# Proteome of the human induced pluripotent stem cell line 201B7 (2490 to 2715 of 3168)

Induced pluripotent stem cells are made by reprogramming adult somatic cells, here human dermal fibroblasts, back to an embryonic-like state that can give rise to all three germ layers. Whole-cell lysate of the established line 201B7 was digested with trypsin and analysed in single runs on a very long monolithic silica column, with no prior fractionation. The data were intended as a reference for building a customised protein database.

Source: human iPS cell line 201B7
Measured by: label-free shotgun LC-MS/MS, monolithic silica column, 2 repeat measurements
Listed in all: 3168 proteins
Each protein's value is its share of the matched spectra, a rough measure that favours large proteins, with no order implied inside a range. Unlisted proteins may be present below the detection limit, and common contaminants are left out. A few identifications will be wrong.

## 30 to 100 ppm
AACS; AARSD1; ABCC1; ACAD8; ACADSB; ADAM10; ADI1; ADPRS; AK3; AKAP1; AKAP8; AKR7A2; ANAPC2; ANLN; ARFIP1; ARHGAP17; ARHGEF16; ARMCX2; ASCC2; ASL; ATF7IP; ATG3; ATP5MK; ATP6V0A1; ATP6V1D; BCAT2; BRD7; BSDC1; BST2.
BUB1B; C11orf98; CASP6; CBFB; CBX2; CC2D1A; CDC123; CDK2; CDK5RAP3; CDKN2AIP; CERS2; CETN2; CFDP1; CHD1L; CHEK1; CHMP2A; CISD1; CIT; CLPB; COG1; COL18A1; COL6A1; COLGALT1; COMMD4; COPS7B; CPD; CTCF; CTSZ; CTTNBP2NL.
DBR1; DCTPP1; DCX; DHRS4; DHX38; DHX8; DNAJC17; DNAJC3; DNASE2; DNPEP; DNPH1; DTD1; DTYMK; DYNLT1; EIF2AK4; EIF2B5; ELMOD2; ELOA; ERGIC1; ESRP2; EXOC1; EXOC6B; FGD4; FTH1; GALNT7; GFPT2; GGA1; GNL1; GPATCH8.
GSTCD; GTF2H4; HDHD2; HMG20A; HMGN5; HSDL1; IFITM3; INTS1; ITGB5; KDM3A; KIAA2013; KIF5C; KIFC1; KRT7; LAMTOR3; LARP4; LARS2; LMAN2L; LRRC41; LSM1; LTN1; MACROH2A2; MAP1LC3B2; MAPK14; MASTL; MGME1; MICU2; MIS18A; MPDU1.
MPHOSPH10; MRPL13; MRPL14; MRPL2; MRPL28; MRPL38; MRPL49; MRPL53; MRPS34; MRPS6; MTARC1; MTCH1; MTHFD2; MYO1C; NABP2; NBN; NDC1; NDUFA12; NDUFA7; NEDD4L; NELFA; NELFE; NFYB; NOB1; NPEPL1; NUDCD2; NUDT1; OTUD6B; P3H4.
PALD1; PAPOLA; PAXBP1; PCYT1B; PDCD4; PFDN1; PHAX; PIPOX; PIR; PLEKHA5; PMM2; POLD3; POLR2J3; PPP4R2; PRKAR1A; PRMT3; PRPF39; PSMD9; PSMG2; PTBP3; PXN; RAP2C; RBM34; RBM5; REEP6; REPS1; RHOC; RPE; RRP1.
SAAL1; SAP30; SCAF11; SCARB2; SCCPDH; SEC24B; SEC24D; SELENBP1; SIN3B; SLX9; SMYD5; SNRNP27; SNX1; SNX8; SOX2; SRP19; STAM; STRN3; STUB1; STX18; SUCLG2; SUPV3L1; SYF2; TBL2; TCEAL4; TIPRL; TMEM97; TMT1A; TRIM2.
TRIM56; TSG101; TSNAX; TTC1; TTC27; TTF2; TXNDC9; UBAC2; UBE4B; UNG; VAMP3; VIPAS39; VPS28; VPS33A; VPS33B; VPS36; XRCC1; ZC3H11A; ZMYM4; ZNF512; ZNF687; ZWILCH; ZWINT.